## Mus musculus Khnyn, Protein KHNYN

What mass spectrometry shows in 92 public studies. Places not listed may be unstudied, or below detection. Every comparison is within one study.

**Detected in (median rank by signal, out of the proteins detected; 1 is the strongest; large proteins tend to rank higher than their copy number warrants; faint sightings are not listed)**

- Hepa 1-6 cells [rank 2300 of 7800 (1 study)]
- induced regulatory T cells [rank 1800 of 3800 (1 study)]
- colon epithelial cells [rank 2700 of 7300 (2 studies, 2600 to 2800)]
- dorsal root ganglion [rank 3000 of 8800 (2 studies, 1500 to 4500)]
- peritoneal mast cells [rank 2200 of 4700 (1 study)]
- naive CD4+ T cells [rank 2100 of 3800 (1 study)]
- Th17 cells [rank 2600 of 6000 (1 study)]
- B cells [rank 2800 of 6800 (2 studies, 2600 to 3000)]
- bone marrow neutrophils [rank 2300 of 4200 (1 study)]
- distal colon [rank 2800 of 6000 (1 study)]
- activated B cells [rank 3200 of 7800 (2 studies, 3000 to 3500)]
- γδT17 cells [rank 3000 of 6100 (1 study)]
- lymph node T cells [rank 3200 of 7000 (1 study)]
- spleen B cells [rank 3000 of 5900 (2 studies, 2900 to 3000)]
- cytotoxic T cells [rank 3300 of 6700 (4 studies, 3000 to 4100)]
- activated splenocytes [rank 2900 of 5000 (1 study)]
- glomerulus [rank 3300 of 6300 (1 study)]
- proximal colon [rank 3300 of 5900 (1 study)]
- T cells [rank 3700 of 7400 (1 study)]
- somites [rank 3700 of 7500 (1 study)]
- MH22a cells [rank 3400 of 6300 (1 study)]
- Th2 cells [rank 3700 of 7200 (2 studies, 2500 to 4900)]
- anterior presomitic mesoderm [rank 3800 of 7500 (1 study)]
- posterior presomitic mesoderm [rank 3800 of 7400 (1 study)]
- hepatocytes [rank 3900 of 7700 (2 studies, 2800 to 5100)]
- sciatic nerve [rank 3700 of 6700 (2 studies, 3700 to 3800)]
- mast cells [rank 3700 of 6600 (1 study)]
- retinal progenitor cells [rank 3200 of 4700 (1 study)]
- embryonic stem cells [rank 3900 of 7200 (4 studies, 860 to 5700)]
- ileum [rank 3600 of 6100 (1 study)]
- marginal zone B cells [rank 3400 of 4900 (1 study)]
- splenic marginal zone B cells [rank 3400 of 4900 (1 study)]
- hematopoietic progenitor cells [rank 4000 of 6600 (1 study)]
- head [rank 3800 of 5800 (1 study)]
- glomeruli [rank 5000 of 9700 (1 study)]
- LM3 cells [rank 3900 of 5800 (1 study)]
- blood myeloid cells [rank 4000 of 6000 (1 study)]
- embryonic fibroblasts [rank 4200 of 6700 (1 study)]
- mini-oocytes [rank 4100 of 6000 (1 study)]
- podocytes [rank 4500 of 7400 (1 study)]
- CD8+ T cells [rank 4400 of 6800 (5 studies, 3100 to 4900)]
- embryo head [rank 4600 of 7400 (1 study)]
- CD4+ T cells [rank 4500 of 7100 (4 studies, 4000 to 4600)]
- liver [rank 4800 of 7900 (7 studies, 3900 to 7100)]
- microglia [rank 4900 of 8000 (2 studies, 4300 to 5400)]
- lung fibroblasts [rank 4700 of 7100 (1 study)]
- hepatoma cells [rank 5200 of 8600 (1 study)]
- blood progenitor cells [rank 5100 of 8300 (1 study)]
- fibroblasts [rank 5100 of 7900 (1 study)]
- thalamus [rank 5400 of 8800 (1 study)]
- primary neurons [rank 5600 of 9200 (1 study)]
- brain [rank 5700 of 9700 (2 studies, 5500 to 6000)]
- thoracic aorta [rank 5300 of 7900 (1 study)]
- bone marrow-derived macrophages [rank 5400 of 8000 (2 studies, 5200 to 5600)]
- spleen [rank 5700 of 8300 (3 studies, 5300 to 6000)]
- cortical neurons [rank 5900 of 8600 (1 study)]
- lung [rank 6100 of 9100 (3 studies, 4300 to 6400)]
- colon [rank 6200 of 9400 (2 studies, 5900 to 6600)]

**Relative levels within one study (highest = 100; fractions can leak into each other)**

- paw skin 100, sciatic nerve 56, dorsal root ganglion 42, dorsal spinal cord 25

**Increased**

- primary B cells from mouse lymph nodes, activated in culture | rapamycin vs no rapamycin, both with anti-IgM + anti-CD40 + IL-4 | 2x (n=3)
- primary B cells from mouse lymph nodes | MYCi361 vs untreated, both activated | 1.8x (n=3)
- mouse CCE embryonic stem cells | wild-type LSD1 rescue vs Lsd1 knockout | 1.5x (n=4)
- epiblast-like cells differentiated for 48 h from mouse J1 embryonic stem cells vs naive mouse J1 embryonic stem cells cultured in 2i/LIF | epiblast-like cells (48 h differentiation) vs naive embryonic stem cells, both wild type | 1.6x (n=3)
- mouse embryonic stem cell-derived gastruloids | 120 h vs 0 h | quantified only in 120 h (n=3)
- CD11b-positive microglia isolated from cerebrum of mice | APP NL-G-F knock-in vs wild type, 12 months old | 1.7x (n=3)
- pancreatic islets of female mice | beta-cell Vps41 knockout vs floxed control | 2.4x (n=3)
- spleen of C57BL/6J mice | 4 weeks vs 1 week of age | 1.5x (n=10)

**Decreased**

- primary B cells from mouse lymph nodes, activated in culture | LPS + IL-4 stimulation vs naive | 2.2x (n=3)
- primary B cells from mouse lymph nodes | activated vs naive | 4.5x (n=3)
- CD19+ B cells sorted from lymph nodes of adult C57BL/6 mice | LPS and IL-4 (24 h) vs naive | 1.8x (n=3)
- B cells purified from lymph nodes of adult C57BL/6 mice | anti-CD40 + IL-4 (40 h) vs naive | 2.8x (n=3)
- B cells purified from lymph nodes of adult C57BL/6 mice | anti-IgM (40 h) vs naive | 1.8x (n=3)
- B cells purified from lymph nodes of adult C57BL/6 mice | anti-IgM + anti-CD40 (40 h) vs naive | 1.6x (n=3)
- B cells purified from lymph nodes of adult C57BL/6 mice | anti-IgM + anti-CD40 + IL-4 (40 h) vs naive | 2.8x (n=3)
- B cells purified from lymph nodes of adult C57BL/6 mice | anti-IgM + IL-4 (40 h) vs naive | 2.8x (n=3)
- cytoplasmic fraction of bone marrow cells from INR leukemic mice co-cultured with bone marrow endothelial cells | Compound 27 Elovl1 inhibitor (5 days) vs vehicle | 1.6x (n=3)
- membrane fraction of bone marrow cells from INR leukemic mice co-cultured with bone marrow endothelial cells | Compound 27 Elovl1 inhibitor (7 days) vs vehicle | 1.5x (n=3)
- primary CD4+ T cells from mice transduced with an empty vector | CD3/CD28 activation for 24 h vs non-stimulated, empty vector | 2x (n=4)
- primary CD4+ T cells from mice transduced with an empty vector | CD3/CD28 activation for 48 h vs non-stimulated, empty vector | 2.2x (n=4)
- EpCAM+ colonic epithelial cells sorted from distal colon of C57BL/6 mice | wild-type C. rodentium-attached cells (6 dpi) vs uninfected | 1.6x (n=3)
- EpCAM+ colonic epithelial cells sorted from distal colon of C57BL/6 mice | CRM12 C. rodentium-attached cells (6 dpi) vs uninfected | 1.7x (n=3)
- mouse CCE embryonic stem cells | Lsd1 knockout vs wild type | 1.4x (n=4)
- inguinal white adipose tissue of adult male C57BL/6J mice | high-fat diet-induced obesity vs chow-fed control | quantified only in chow control (n=5)
- intestinal epithelial cells isolated from the colon of mice | wild-type Citrobacter rodentium infection vs uninfected | 1.4x (n=2)

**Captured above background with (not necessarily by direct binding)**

- biotinylated proteins captured from hippocampal CA1 pyramidal neurons of mice | Homer1 intrabody-TurboID vs control TurboID | quantified only in Homer1-TurboID (n=4)

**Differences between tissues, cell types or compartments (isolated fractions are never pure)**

- Mus musculus T-cell blasts | TIS vs parental cell lysate | quantified only in CD4 TIS (n=3)
- Mus musculus T-cell blasts | exosomes vs parental cell lysate | 4.2x higher (n=3)

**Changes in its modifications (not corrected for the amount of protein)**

- S214 phosphorylation (Q80U38): mouse embryonic stem cells grown in SILAC medium | etoposide (0.5 µM, 4 h) vs untreated | 1.6x lower (n=2)
- S214 phosphorylation (Q80U38): Erk1-knockout, Erk2-null mouse embryonic stem cells expressing analogue-sensitive Erk2 Q103A and inducible cRAF-ErT2 | 4OHT induction of cRAF-ErT2 (2 h) vs non-induced, both with DMSO | 1.8x higher (n=3)